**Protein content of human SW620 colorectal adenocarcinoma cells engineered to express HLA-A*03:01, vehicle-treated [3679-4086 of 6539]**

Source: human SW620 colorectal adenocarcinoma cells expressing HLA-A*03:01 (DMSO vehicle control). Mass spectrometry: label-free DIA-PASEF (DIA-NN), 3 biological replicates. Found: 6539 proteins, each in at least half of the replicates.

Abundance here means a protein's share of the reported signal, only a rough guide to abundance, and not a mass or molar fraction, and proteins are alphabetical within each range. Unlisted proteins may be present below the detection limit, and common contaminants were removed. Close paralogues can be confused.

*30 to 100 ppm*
Gene,Accession,Name
ACP6,Q9NPH0,Lysophosphatidic acid phosphatase type 6
AKAP17A,Q02040,A-kinase anchor protein 17A
ALG10,Q5BKT4,"Dol-P-Glc:Glc(2)Man(9)GlcNAc(2)-PP-Dol alpha-1,2-glucosyltransferase"
ARMT1,Q9H993,Damage-control phosphatase ARMT1
ASMTL,O95671,Probable bifunctional dTTP/UTP pyrophosphatase/methyltransferase protein
ATL2,Q8NHH9,Atlastin-2
ATR,Q13535,Serine/threonine-protein kinase ATR
BCKDHB,P21953,"2-oxoisovalerate dehydrogenase subunit beta, mitochondrial"
BCS1L,Q9Y276,Mitochondrial chaperone BCS1
BRAT1,Q6PJG6,Integrator complex assembly factor BRAT1
BTAF1,O14981,TATA-binding protein-associated factor 172
CEBPB,P17676,CCAAT/enhancer-binding protein beta
COMMD2,Q86X83,COMM domain-containing protein 2
DCAF8,Q5TAQ9,DDB1- and CUL4-associated factor 8
DERPC,P0CG12,Decreased expression in renal and prostate cancer protein
DPP7,Q9UHL4,Dipeptidyl peptidase 2
EPN2,O95208,Epsin-2
ERAP1,Q9NZ08,Endoplasmic reticulum aminopeptidase 1
EXOC2,Q96KP1,Exocyst complex component 2
FASTKD2,Q9NYY8,"FAST kinase domain-containing protein 2, mitochondrial"
FHOD1,Q9Y613,FH1/FH2 domain-containing protein 1
GABPB1,Q06547,GA-binding protein subunit beta-1
GCA,P28676,Grancalcin
HELZ,P42694,Probable helicase with zinc finger domain
HPF1,Q9NWY4,Histone PARylation factor 1
MCRIP1,C9JLW8,Mapk-regulated corepressor-interacting protein 1
METTL26,Q96S19,Methyltransferase-like 26
MKRN2,Q9H000,E3 ubiquitin-protein ligase makorin-2
NOL8,Q76FK4,Nucleolar protein 8
PLEK2,Q9NYT0,Pleckstrin-2
PLEKHF2,Q9H8W4,Pleckstrin homology domain-containing family F member 2
PPP1R11,O60927,E3 ubiquitin-protein ligase PPP1R11
RRP8,O43159,Ribosomal RNA-processing protein 8
SNUPN,O95149,Snurportin-1
STAG1,Q8WVM7,Cohesin subunit SA-1
TMEM163,Q8TC26,Transmembrane protein 163
TMEM41B,Q5BJD5,Transmembrane protein 41B
TMEM45B,Q96B21,Transmembrane protein 45B
TRMT2A,Q8IZ69,tRNA (uracil-5-)-methyltransferase homolog A
TTC27,Q6P3X3,Tetratricopeptide repeat protein 27
TXNIP,Q9H3M7,Thioredoxin-interacting protein
WAC,Q9BTA9,WW domain-containing adapter protein with coiled-coil
XXYLT1,Q8NBI6,Xyloside xylosyltransferase 1

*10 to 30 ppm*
Gene name,Accession,Protein name
ABCC1,P33527,Multidrug resistance-associated protein 1
ABCD1,P33897,ATP-binding cassette sub-family D member 1
ABRAXAS1,Q6UWZ7,BRCA1-A complex subunit Abraxas 1
ACAD8,Q9UKU7,"Isobutyryl-CoA dehydrogenase, mitochondrial"
ACSL1,P33121,Long-chain-fatty-acid--CoA ligase 1
ADGRE5,P48960,Adhesion G protein-coupled receptor E5
AFG2A,Q8NB90,ATPase family gene 2 protein homolog A
AGO2,Q9UKV8,Protein argonaute-2
AGPAT1,Q99943,1-acyl-sn-glycerol-3-phosphate acyltransferase alpha
AGRN,O00468,Agrin
AMDHD2,Q9Y303,N-acetylglucosamine-6-phosphate deacetylase
ANAPC1,Q9H1A4,Anaphase-promoting complex subunit 1
ANAPC5,Q9UJX4,Anaphase-promoting complex subunit 5
ANKRD28,O15084,Serine/threonine-protein phosphatase 6 regulatory ankyrin repeat subunit A
ANKRD52,Q8NB46,Serine/threonine-protein phosphatase 6 regulatory ankyrin repeat subunit C
APOE,P02649,Apolipoprotein E
ARFGAP3,Q9NP61,ADP-ribosylation factor GTPase-activating protein 3
ARHGAP12,Q8IWW6,Rho GTPase-activating protein 12
ARHGEF5,Q12774,Rho guanine nucleotide exchange factor 5
ARID1B,Q8NFD5,AT-rich interactive domain-containing protein 1B
ARID3A,Q99856,AT-rich interactive domain-containing protein 3A
ARMC8,Q8IUR7,Armadillo repeat-containing protein 8
ARRB1,P49407,Beta-arrestin-1
ATAD2,Q6PL18,ATPase family AAA domain-containing protein 2
ATL1,Q8WXF7,Atlastin-1
ATM,Q13315,Serine-protein kinase ATM
ATP11A,P98196,Phospholipid-transporting ATPase IH
ATP13A3,Q9H7F0,Polyamine-transporting ATPase 13A3
ATPAF2,Q8N5M1,ATP synthase mitochondrial F1 complex assembly factor 2
B4GAT1,O43505,"Beta-1,4-glucuronyltransferase 1"
BAZ2A,Q9UIF9,Bromodomain adjacent to zinc finger domain protein 2A
BCR,P11274,Breakpoint cluster region protein
BEND3,Q5T5X7,BEN domain-containing protein 3
BET1L,Q9NYM9,BET1-like protein
BRCC3,P46736,Lys-63-specific deubiquitinase BRCC36
BRD1,O95696,Bromodomain-containing protein 1
BRD8,Q9H0E9,Bromodomain-containing protein 8
BUB1B,O60566,Mitotic checkpoint serine/threonine-protein kinase BUB1 beta
C15orf40,Q8WUR7,UPF0235 protein C15orf40
C1orf174,Q8IYL3,UPF0688 protein C1orf174
C2orf49,Q9BVC5,Ashwin
CAAP1,Q9H8G2,Caspase activity and apoptosis inhibitor 1
CAMSAP3,Q9P1Y5,Calmodulin-regulated spectrin-associated protein 3
CARD9,Q9H257,Caspase recruitment domain-containing protein 9
CBX8,Q9HC52,Chromobox protein homolog 8
CC2D1A,Q6P1N0,Coiled-coil and C2 domain-containing protein 1A
CCDC91,Q7Z6B0,Coiled-coil domain-containing protein 91
CCNL2,Q96S94,Cyclin-L2
CD82,P27701,CD82 antigen
CDC34,P49427,Ubiquitin-conjugating enzyme E2 R1
CDC42BPA,Q5VT25,Serine/threonine-protein kinase MRCK alpha
CDK4,P11802,Cyclin-dependent kinase 4
CEP131,Q9UPN4,Centrosomal protein of 131 kDa
CHD3,Q12873,Chromodomain-helicase-DNA-binding protein 3
CHD8,Q9HCK8,Chromodomain-helicase-DNA-binding protein 8
CHEK1,O14757,Serine/threonine-protein kinase Chk1
CHML,P26374,Rab proteins geranylgeranyltransferase component A 2
CLN6,Q9NWW5,Ceroid-lipofuscinosis neuronal protein 6
CMC1,Q7Z7K0,COX assembly mitochondrial protein homolog
CMTR2,Q8IYT2,Cap-specific mRNA (nucleoside-2'-O-)-methyltransferase 2
CNOT10,Q9H9A5,CCR4-NOT transcription complex subunit 10
COG7,P83436,Conserved oligomeric Golgi complex subunit 7
COG8,Q96MW5,Conserved oligomeric Golgi complex subunit 8
COMMD4,Q9H0A8,COMM domain-containing protein 4
COQ8B,Q96D53,"Atypical kinase COQ8B, mitochondrial"
COQ9,O75208,"Ubiquinone biosynthesis protein COQ9, mitochondrial"
CORO7,P57737,Coronin-7
COX16,Q9P0S2,"Cytochrome c oxidase assembly protein COX16 homolog, mitochondrial"
CSNK1D,P48730,Casein kinase I isoform delta
CSNK1G3,Q9Y6M4,Casein kinase I isoform gamma-3
CTDNEP1,O95476,CTD nuclear envelope phosphatase 1
CYB5A,P00167,Cytochrome b5
CYP20A1,Q6UW02,Cytochrome P450 20A1
CYP51A1,Q16850,Lanosterol 14-alpha demethylase
DAG1,Q14118,Dystroglycan 1
DAGLB,Q8NCG7,Diacylglycerol lipase-beta
DCAF16,Q9NXF7,DDB1- and CUL4-associated factor 16
DCTN6,O00399,Dynactin subunit 6
DDAH1,O94760,"N(G),N(G)-dimethylarginine dimethylaminohydrolase 1"
DDB2,Q92466,DNA damage-binding protein 2
DDX31,Q9H8H2,ATP-dependent DNA helicase DDX31
DDX55,Q8NHQ9,ATP-dependent RNA helicase DDX55
DIAPH2,O60879,Protein diaphanous homolog 2
DLGAP5,Q15398,Disks large-associated protein 5
DNA2,P51530,DNA replication ATP-dependent helicase/nuclease DNA2
DNAAF2,Q9NVR5,Protein kintoun
DNAJB12,Q9NXW2,DnaJ homolog subfamily B member 12
DNAJC5,Q9H3Z4,DnaJ homolog subfamily C member 5
DSN1,Q9H410,Kinetochore-associated protein DSN1 homolog
DUS1L,Q6P1R4,tRNA-dihydrouridine(16/17) synthase [NAD(P)(+)]-like
DVL2,O14641,Segment polarity protein dishevelled homolog DVL-2
E2F4,Q16254,Transcription factor E2F4
EAPP,Q56P03,E2F-associated phosphoprotein
EIF2D,P41214,Eukaryotic translation initiation factor 2D
EIF4E2,O60573,Eukaryotic translation initiation factor 4E type 2
ELAVL2,Q12926,ELAV-like protein 2
EML3,Q32P44,Echinoderm microtubule-associated protein-like 3
ENY2,Q9NPA8,Transcription and mRNA export factor ENY2
EP300,Q09472,Histone acetyltransferase p300
ERBB3,P21860,Receptor tyrosine-protein kinase erbB-3
ERGIC2,Q96RQ1,Endoplasmic reticulum-Golgi intermediate compartment protein 2
ESPL1,Q14674,Separin
ESRP2,Q9H6T0,Epithelial splicing regulatory protein 2
ETFDH,Q16134,"Electron transfer flavoprotein-ubiquinone oxidoreductase, mitochondrial"
FAM210A,Q96ND0,Protein FAM210A
FAM32A,Q9Y421,Protein FAM32A
FAM83H,Q6ZRV2,Protein FAM83H
FARS2,O95363,"Phenylalanine--tRNA ligase, mitochondrial"
FLAD1,Q8NFF5,FAD synthase
FLVCR1,Q9Y5Y0,Choline/ethanolamine transporter FLVCR1
FNBP4,Q8N3X1,Formin-binding protein 4
FTSJ1,Q9UET6,tRNA (cytidine(32)/guanosine(34)-2'-O)-methyltransferase
FUCA2,Q9BTY2,Plasma alpha-L-fucosidase
FUT8,Q9BYC5,"Alpha-(1,6)-fucosyltransferase"
FXN,Q16595,"Frataxin, mitochondrial"
GABARAP,O95166,Gamma-aminobutyric acid receptor-associated protein
GALK2,Q01415,N-acetylgalactosamine kinase
GALNT2,Q10471,Polypeptide N-acetylgalactosaminyltransferase 2
GATAD2B,Q8WXI9,Transcriptional repressor p66-beta
GCFC2,P16383,Intron Large complex component GCFC2
GEMIN6,Q8WXD5,Gem-associated protein 6
GFM2,Q969S9,"Ribosome-releasing factor 2, mitochondrial"
GID8,Q9NWU2,Glucose-induced degradation protein 8 homolog
GLE1,Q53GS7,mRNA export factor GLE1
GPAA1,O43292,GPI-anchor transamidase component GPAA1
GPN1,Q9HCN4,GPN-loop GTPase 1
GPR155,Q7Z3F1,Lysosomal cholesterol signaling protein
GPRC5C,Q9NQ84,G-protein coupled receptor family C group 5 member C
GSK3A,P49840,Glycogen synthase kinase-3 alpha
GSK3B,P49841,Glycogen synthase kinase-3 beta
GTF2E2,P29084,Transcription initiation factor IIE subunit beta
GTF2H4,Q92759,General transcription factor IIH subunit 4
GTPBP6,O43824,Putative GTP-binding protein 6
HAUS3,Q68CZ6,HAUS augmin-like complex subunit 3
HDAC6,Q9UBN7,Protein deacetylase HDAC6
HINT3,Q9NQE9,Adenosine 5'-monophosphoramidase HINT3
HIRIP3,Q9BW71,HIRA-interacting protein 3
HKDC1,Q2TB90,Hexokinase HKDC1
HLTF,Q14527,Helicase-like transcription factor
HNF4A,P41235,Hepatocyte nuclear factor 4-alpha
HSD17B7,P56937,3-keto-steroid reductase/17-beta-hydroxysteroid dehydrogenase 7
ID1,P41134,DNA-binding protein inhibitor ID-1
IFT122,Q9HBG6,Intraflagellar transport protein 122 homolog
IMUP,Q9GZP8,Immortalization up-regulated protein
INCENP,Q9NQS7,Inner centromere protein
INTS14,Q96SY0,Integrator complex subunit 14
INTS7,Q9NVH2,Integrator complex subunit 7
INTS9,Q9NV88,Integrator complex subunit 9
IRS2,Q9Y4H2,Insulin receptor substrate 2
IVNS1ABP,Q9Y6Y0,Influenza virus NS1A-binding protein
KIF15,Q9NS87,Kinesin-like protein KIF15
KIF22,Q14807,Kinesin-like protein KIF22
KIF23,Q02241,Kinesin-like protein KIF23
KNOP1,Q1ED39,Lysine-rich nucleolar protein 1
LDAH,Q9H6V9,Lipid droplet-associated hydrolase
LENG8,Q96PV6,Leukocyte receptor cluster member 8
LRPAP1,P30533,Alpha-2-macroglobulin receptor-associated protein
LRRFIP2,Q9Y608,Leucine-rich repeat flightless-interacting protein 2
LUZP1,Q86V48,Leucine zipper protein 1
LZTFL1,Q9NQ48,Leucine zipper transcription factor-like protein 1
MAN2A1,Q16706,Alpha-mannosidase 2
MAN2B1,O00754,Lysosomal alpha-mannosidase
MAP1S,Q66K74,Microtubule-associated protein 1S
MAP3K20,Q9NYL2,Mitogen-activated protein kinase kinase kinase 20
MAPRE2,Q15555,Microtubule-associated protein RP/EB family member 2
MARS2,Q96GW9,"Methionine--tRNA ligase, mitochondrial"
MED23,Q9ULK4,Mediator of RNA polymerase II transcription subunit 23
MEST,Q5EB52,Mesoderm-specific transcript homolog protein
MET,P08581,Hepatocyte growth factor receptor
METTL3,Q86U44,N(6)-adenosine-methyltransferase catalytic subunit METTL3
METTL5,Q9NRN9,rRNA N(6)-adenosine-methyltransferase METTL5
MINPP1,Q9UNW1,Multiple inositol polyphosphate phosphatase 1
MLST8,Q9BVC4,Target of rapamycin complex subunit LST8
MORF4L1,Q9UBU8,Mortality factor 4-like protein 1
MOSPD2,Q8NHP6,Motile sperm domain-containing protein 2
MRGBP,Q9NV56,MRG/MORF4L-binding protein
MRM2,Q9UI43,"rRNA methyltransferase 2, mitochondrial"
MRPL2,Q5T653,Large ribosomal subunit protein uL2m
MRPS18C,Q9Y3D5,Small ribosomal subunit protein bS18m
MSL1,Q68DK7,Male-specific lethal 1 homolog
MTFMT,Q96DP5,"Methionyl-tRNA formyltransferase, mitochondrial"
MTMR2,Q13614,"Phosphatidylinositol-3,5-bisphosphate 3-phosphatase MTMR2"
MTRR,Q9UBK8,Methionine synthase reductase
MYD88,Q99836,Myeloid differentiation primary response protein MyD88
MYEF2,Q9P2K5,Myelin expression factor 2
MYO15B,Q96JP2,Unconventional myosin-XVB
N4BP2L2,Q92802,NEDD4-binding protein 2-like 2
NAA40,Q86UY6,N-alpha-acetyltransferase 40
NACC1,Q96RE7,Nucleus accumbens-associated protein 1
NADSYN1,Q6IA69,Glutamine-dependent NAD(+) synthetase
NANP,Q8TBE9,N-acylneuraminate-9-phosphatase
NBN,O60934,Nibrin
NDUFB9,Q9Y6M9,NADH dehydrogenase [ubiquinone] 1 beta subcomplex subunit 9
NENF,Q9UMX5,Neudesin
NHEJ1,Q9H9Q4,Non-homologous end-joining factor 1
NOL12,Q9UGY1,Nucleolar protein 12
NPTN,Q9Y639,Neuroplastin
NSMCE3,Q96MG7,Non-structural maintenance of chromosomes element 3 homolog
NUMB,P49757,Protein numb homolog
NVL,O15381,Nuclear valosin-containing protein-like
OBI1,Q5W0B1,ORC ubiquitin ligase 1
OCLN,Q16625,Occludin
ORC3,Q9UBD5,Origin recognition complex subunit 3
ORC6,Q9Y5N6,Origin recognition complex subunit 6
OSBPL11,Q9BXB4,Oxysterol-binding protein-related protein 11
OVCA2,Q8WZ82,Esterase OVCA2
PABIR2,Q7Z309,PABIR family member 2
PATZ1,Q9HBE1,"POZ-, AT hook-, and zinc finger-containing protein 1"
PAXIP1,Q6ZW49,PAX-interacting protein 1
PAXX,Q9BUH6,Protein PAXX
PCBP4,P57723,Poly(rC)-binding protein 4
PCCA,P05165,"Propionyl-CoA carboxylase alpha chain, mitochondrial"
PDIA5,Q14554,Protein disulfide-isomerase A5
PDK3,Q15120,"[Pyruvate dehydrogenase (acetyl-transferring)] kinase isozyme 3, mitochondrial"
PDP1,Q9P0J1,"[Pyruvate dehydrogenase [acetyl-transferring]]-phosphatase 1, mitochondrial"
PEX26,Q7Z412,Peroxisome assembly protein 26
PFDN1,O60925,Prefoldin subunit 1
PGM2L1,Q6PCE3,"Glucose 1,6-bisphosphate synthase"
PHKA2,P46019,"Phosphorylase b kinase regulatory subunit alpha, liver isoform"
PHRF1,Q9P1Y6,PHD and RING finger domain-containing protein 1
PIGK,Q92643,GPI-anchor transamidase
PIGS,Q96S52,GPI-anchor transamidase component PIGS
PIGT,Q969N2,GPI-anchor transamidase component PIGT
PIP4K2B,P78356,Phosphatidylinositol 5-phosphate 4-kinase type-2 beta
PITRM1,Q5JRX3,"Presequence protease, mitochondrial"
PLEKHA5,Q9HAU0,Pleckstrin homology domain-containing family A member 5
PLEKHB1,Q9UF11,Pleckstrin homology domain-containing family B member 1
PLOD1,Q02809,"Procollagen-lysine,2-oxoglutarate 5-dioxygenase 1"
PLPP3,O14495,Phospholipid phosphatase 3
POGLUT1,Q8NBL1,Protein O-glucosyltransferase 1
PPP1R14B,Q96C90,Protein phosphatase 1 regulatory subunit 14B
PPP1R18,Q6NYC8,Phostensin
PRPF38B,Q5VTL8,Pre-mRNA-splicing factor 38B
PSEN1,P49768,Presenilin-1
PSMB8,P28062,Proteasome subunit beta type-8
PTPMT1,Q8WUK0,Phosphatidylglycerophosphatase and protein-tyrosine phosphatase 1
PUM2,Q8TB72,Pumilio homolog 2
QRICH1,Q2TAL8,Transcriptional regulator QRICH1
RABGEF1,Q9UJ41,Rab5 GDP/GTP exchange factor
RABGGTB,P53611,Geranylgeranyl transferase type-2 subunit beta
RABL3,Q5HYI8,Rab-like protein 3
RAD54B,Q9Y620,DNA repair and recombination protein RAD54B
RAP1GDS1,P52306,Rap1 GTPase-GDP dissociation stimulator 1
RAP2A,P10114,Ras-related protein Rap-2a
RASA3,Q14644,Ras GTPase-activating protein 3
RBFOX2,O43251,RNA binding protein fox-1 homolog 2
RBM19,Q9Y4C8,Probable RNA-binding protein 19
RBM41,Q96IZ5,RNA-binding protein 41
RBPJ,Q06330,Recombining binding protein suppressor of hairless
RERE,Q9P2R6,Arginine-glutamic acid dipeptide repeats protein
RIPOR1,Q6ZS17,Rho family-interacting cell polarization regulator 1
RMND5A,Q9H871,E3 ubiquitin-protein transferase RMND5A
RNF214,Q8ND24,RING finger protein 214
RNF25,Q96BH1,E3 ubiquitin-protein ligase RNF25
ROBO1,Q9Y6N7,Roundabout homolog 1
RP9,Q8TA86,Retinitis pigmentosa 9 protein
RPP25,Q9BUL9,Ribonuclease P protein subunit p25
RPP38,P78345,Ribonuclease P protein subunit p38
RPRD2,Q5VT52,Regulation of nuclear pre-mRNA domain-containing protein 2
RPUSD2,Q8IZ73,Pseudouridylate synthase RPUSD2
RSRC2,Q7L4I2,Arginine/serine-rich coiled-coil protein 2
RXRB,P28702,Retinoic acid receptor RXR-beta
SAAL1,Q96ER3,Protein SAAL1
SCAMP2,O15127,Secretory carrier-associated membrane protein 2
SCLY,Q96I15,Selenocysteine lyase
SDE2,Q6IQ49,Splicing regulator SDE2
SEC24A,O95486,Protein transport protein Sec24A
SEC24D,O94855,Protein transport protein Sec24D
SELENOF,O60613,Selenoprotein F
SETDB1,Q15047,Histone-lysine N-methyltransferase SETDB1
SHC1,P29353,SHC-transforming protein 1
SIRT5,Q9NXA8,"NAD-dependent protein deacylase sirtuin-5, mitochondrial"
SLC1A4,P43007,Neutral amino acid transporter A
SLC4A7,Q9Y6M7,Sodium bicarbonate cotransporter 3
SMARCA2,P51531,SWI/SNF-related matrix-associated actin-dependent regulator of chromatin subfamily A member 2
SMIM12,Q96EX1,Small integral membrane protein 12
SMYD5,Q6GMV2,Protein-lysine N-trimethyltransferase SMYD5
SNAP29,O95721,Synaptosomal-associated protein 29
SNX4,O95219,Sorting nexin-4
SPATS2,Q86XZ4,Spermatogenesis-associated serine-rich protein 2
SPECC1,Q5M775,Cytospin-B
SPECC1L,Q69YQ0,Cytospin-A
SPINT1,O43278,Kunitz-type protease inhibitor 1
SPINT2,O43291,Kunitz-type protease inhibitor 2
SPRY4,Q9C004,Protein sprouty homolog 4
SRPK2,P78362,SRSF protein kinase 2
STAM2,O75886,Signal transducing adapter molecule 2
STARD10,Q9Y365,START domain-containing protein 10
STAT3,P40763,Signal transducer and activator of transcription 3
STK39,Q9UEW8,STE20/SPS1-related proline-alanine-rich protein kinase
STRA6,Q9BX79,Receptor for retinol uptake STRA6
STRN,O43815,Striatin
STRN4,Q9NRL3,Striatin-4
SUN1,O94901,SUN domain-containing protein 1
SUN2,Q9UH99,SUN domain-containing protein 2
SURF1,Q15526,Surfeit locus protein 1
SUZ12,Q15022,Polycomb protein SUZ12
TAF2,Q6P1X5,Transcription initiation factor TFIID subunit 2
TBC1D24,Q9ULP9,TBC1 domain family member 24
TBC1D5,Q92609,TBC1 domain family member 5
TBK1,Q9UHD2,Serine/threonine-protein kinase TBK1
TBP,P20226,TATA-box-binding protein
TEX264,Q9Y6I9,Testis-expressed protein 264
TGOLN2,O43493,Trans-Golgi network integral membrane protein 2
THOC7,Q6I9Y2,THO complex subunit 7
TIMM22,Q9Y584,Mitochondrial import inner membrane translocase subunit Tim22
TIMM29,Q9BSF4,Mitochondrial import inner membrane translocase subunit Tim29
TLCD3A,Q8TBR7,TLC domain-containing protein 3A
TM9SF1,O15321,Transmembrane 9 superfamily member 1
TMEM128,Q5BJH2,Transmembrane protein 128
TMEM209,Q96SK2,Transmembrane protein 209
TMEM245,Q9H330,Transmembrane protein 245
TMEM87A,Q8NBN3,Transmembrane protein 87A
TMF1,P82094,TATA element modulatory factor
TMX3,Q96JJ7,Protein disulfide-isomerase TMX3
TNK1,Q13470,Non-receptor tyrosine-protein kinase TNK1
TNRC6A,Q8NDV7,Trinucleotide repeat-containing gene 6A protein
TOM1L1,O75674,TOM1-like protein 1
TOPBP1,Q92547,DNA topoisomerase 2-binding protein 1
TOR3A,Q9H497,Torsin-3A
TPRKB,Q9Y3C4,EKC/KEOPS complex subunit TPRKB
TRADD,Q15628,Tumor necrosis factor receptor type 1-associated DEATH domain protein
TRAPPC2L,Q9UL33,Trafficking protein particle complex subunit 2-like protein
TRIM26,Q12899,Tripartite motif-containing protein 26
TRIP11,Q15643,Thyroid receptor-interacting protein 11
TRMT11,Q7Z4G4,tRNA (guanine(10)-N(2))-methyltransferase TRMT11
TRMT1L,Q7Z2T5,tRNA (guanine(27)-N(2))-dimethyltransferase
TRUB2,O95900,"Pseudouridylate synthase TRUB2, mitochondrial"
TSSC4,Q9Y5U2,U5 small nuclear ribonucleoprotein TSSC4
TTC9C,Q8N5M4,Tetratricopeptide repeat protein 9C
TTI1,O43156,TELO2-interacting protein 1 homolog
TYMS,P04818,Thymidylate synthase
UBASH3B,Q8TF42,Ubiquitin-associated and SH3 domain-containing protein B
UBE2G2,P60604,Ubiquitin-conjugating enzyme E2 G2
UBE2J1,Q9Y385,Ubiquitin-conjugating enzyme E2 J1
UFSP2,Q9NUQ7,Ufm1-specific protease 2
UNG,P13051,Uracil-DNA glycosylase
USP13,Q92995,Ubiquitin carboxyl-terminal hydrolase 13
USP22,Q9UPT9,Ubiquitin carboxyl-terminal hydrolase 22
USP48,Q86UV5,Ubiquitin carboxyl-terminal hydrolase 48
VPS18,Q9P253,Vacuolar protein sorting-associated protein 18 homolog
VPS33B,Q9H267,Vacuolar protein sorting-associated protein 33B
VPS52,Q8N1B4,Vacuolar protein sorting-associated protein 52 homolog
VWA8,A3KMH1,von Willebrand factor A domain-containing protein 8
WARS2,Q9UGM6,"Tryptophan--tRNA ligase, mitochondrial"
WASH3P/WASH2P,C4AMC7,Putative WAS protein family homolog 3
WASH6P,Q9NQA3,WAS protein family homolog 6
WDFY1,Q8IWB7,WD repeat and FYVE domain-containing protein 1
WDR13,Q9H1Z4,WD repeat-containing protein 13
WDR48,Q8TAF3,WD repeat-containing protein 48
WDR6,Q9NNW5,tRNA (34-2'-O)-methyltransferase regulator WDR6
XRN1,Q8IZH2,5'-3' exoribonuclease 1
YEATS4,O95619,YEATS domain-containing protein 4
YIPF3,Q9GZM5,Protein YIPF3
YTHDF1,Q9BYJ9,YTH domain-containing family protein 1
ZBTB33,Q86T24,Transcriptional regulator Kaiso
ZC3HC1,Q86WB0,Zinc finger C3HC-type protein 1
ZDHHC13,Q8IUH4,Palmitoyltransferase ZDHHC13
ZMYM4,Q5VZL5,Zinc finger MYM-type protein 4
ZMYND8,Q9ULU4,MYND-type zinc finger-containing chromatin reader ZMYND8
ZNF574,Q6ZN55,Zinc finger protein 574
ZNF703,Q9H7S9,Zinc finger protein 703
ZNHIT2,Q9UHR6,Zinc finger HIT domain-containing protein 2
ZNRD2,O60232,Protein ZNRD2
ZWILCH,Q9H900,Protein zwilch homolog